Plin5 (Perilipin-5), Mus musculus

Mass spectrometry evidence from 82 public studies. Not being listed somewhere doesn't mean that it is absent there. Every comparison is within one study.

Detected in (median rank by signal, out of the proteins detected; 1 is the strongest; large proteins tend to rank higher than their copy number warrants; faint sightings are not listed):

  heart infarct border zone: rank 1000 of 2900 (1 study)
  diaphragm: rank 1500 of 6100 (1 study)
  heart left ventricle: rank 1300 of 4600 (4 studies, 1000 to 1600)
  right ventricle: rank 1400 of 4800 (4 studies, 1100 to 1600)
  left ventricle: rank 1400 of 4700 (6 studies, 830 to 1800)
  cardiomyocytes: rank 810 of 1300 (3 studies, 550 to 2300)
  heart: rank 1500 of 4200 (26 studies, middle half 1100 to 1900)
  soleus muscle: rank 2300 of 5000 (3 studies, 1600 to 2500)
  brown adipose tissue: rank 2800 of 6000 (4 studies, 1200 to 4000)
  adipose tissue: rank 3100 of 6500 (1 study)
  hepatocytes: rank 3000 of 5800 (2 studies, 1700 to 4300)
  skeletal muscle: rank 3300 of 6500 (3 studies, 2000 to 3900)
  liver: rank 3300 of 6400 (27 studies, middle half 2600 to 4200)
  subcutaneous adipose tissue: rank 4300 of 8700 (1 study)
  ovary: rank 3600 of 5900 (1 study)
  left atrium: rank 3600 of 5500 (1 study)
  visceral adipose tissue: rank 5200 of 8700 (1 study)

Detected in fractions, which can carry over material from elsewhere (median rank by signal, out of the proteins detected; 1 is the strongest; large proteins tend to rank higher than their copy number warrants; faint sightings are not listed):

  heart, membranes: rank 640 of 4900 (1 study)

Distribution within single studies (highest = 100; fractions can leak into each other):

  left ventricle 100, right ventricle 87, left atrium 5, right atrium 2

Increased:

  high-fat diet vs normal chow diet [interscapular brown adipose tissue of mice]: 1.7x (n=4)
  12 weeks high-fat diet vs chow diet, in wild type [brown adipose tissue of mice]: 3.5x (n=4)
  diet-induced obesity (high-fat diet) vs normal chow control [brown adipose tissue of adult male C57BL/6J mice]: 2.4x (n=6)
  high-fat diet and L-NAME vs standard chow diet [left ventricle of adult mice]: 2.6x (n=5)
  high-fat diet, L-NAME and chronic hypoxia vs standard chow diet [left ventricle of adult mice]: 1.8x (n=5)
  CDAHFD vs regular chow [liver of mice]: 1.9x (n=6)
  high-fat diet vs normal chow diet [liver of adult male C57BL/6J mice]: 1.6x (n=2)
  cold (5 °C) vs thermoneutral (30 °C), 3 weeks [liver of male C57BL/6J mice]: 1.7x (n=8)
  p62 S351A knock-in vs p62 wild type, both with hepatocyte Atg7 knockout [cytoplasmic fraction of livers from 3-month-old C57BL/6 mice]: 3.6x
  high-fat diet vs low-fat diet [liver of mice]: 1.5x (n=5)
  high-fat diet vs normal chow diet [liver of mice]: 2.1x (n=8)
  CAG-TFAM overexpression vs control [skeletal muscle of C57BL/6N mice]: 2.8x (n=4)
  cold (5 °C) vs thermoneutral (30 °C), 3 weeks [subcutaneous white adipose tissue of male C57BL/6J mice]: 9.6x (n=5)

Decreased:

  germline Ucp1 knockout vs wild type [brown adipose tissue of adult mice]: 2.2x (n=8)
  Ssbp1 knockout vs control [ultrapure mitochondria isolated from hearts of 11-week-old mice]: 2.1x (n=5)
  Ssbp1 knockout vs control [ultrapure mitochondria isolated from hearts of 17-week-old mice]: 8x (n=5)
  heterozygous Chchd10 mutant knock-in vs wild type [heart tissue of mice]: 2.4x (n=4)
  AAV wild-type Rbm20 vs PBS, in wild-type mice [hearts of mice]: 1.7x (n=4)
  Rbm20-R636Q homozygous (DCM) vs wild type, both given PBS [hearts of mice]: 1.8x (n=4)
  Rbm20 P635L knock-in vs wild type [NP-40 soluble fraction of left ventricles of 14-17 week old mice]: 1.9x (n=6)
  Rbm20 R636Q knock-in vs wild type [NP-40 soluble fraction of left ventricles of 14-17 week old mice]: 1.8x (n=6)
  hepatocyte Tsc1 knockout vs wild type [livers of adult female mice after 24 h fasting]: 1.6x (n=4)
  hepatocyte Tsc1 knockout with RagA GTP vs wild type [livers of adult female mice after 24 h fasting]: 2.7x (n=4)
  hepatocyte-specific Atg7 knockout vs control [cytoplasmic fraction of livers from 3-month-old C57BL/6 mice]: 2.7x
  fast food-mimicking diet vs low-fat diet, both at 22 °C for 16 weeks [liver of adult male mice]: 1.7x (n=6)
  24 h 2D culture of primary hepatocytes vs whole liver [primary hepatocytes isolated from liver of adult male C57BL/6NTac mice and 2D-cultured vs liver of adult male C57BL/6NTac mice]: 11x (n=8)
  Pkp2 conditional knockout vs control [right ventricle of mice]: 2.2x (n=5)
  chronic hypoxia vs standard chow diet (normoxia) [right ventricle of adult mice]: 2.1x (n=4)

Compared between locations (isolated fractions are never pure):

  kidney vs liver, ZT7 [Mus musculus nuclear extract]: 4.3x lower (n=3)
  left atrium vs left ventricle [heart tissue of mice]: 19x lower (n=3)
  right atrium vs right ventricle [heart tissue of mice]: 37x lower (n=3)

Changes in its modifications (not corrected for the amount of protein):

  S155 phosphorylation (Q8BVZ1): enalapril and metoprolol vs saline, in sham-operated mice [left ventricle tissue of adult mice]: 3.2x lower (n=6)
  S292 phosphorylation (Q8BVZ1): enalapril and metoprolol vs saline, in sham-operated mice [left ventricle tissue of adult mice]: 2.7x lower (n=6)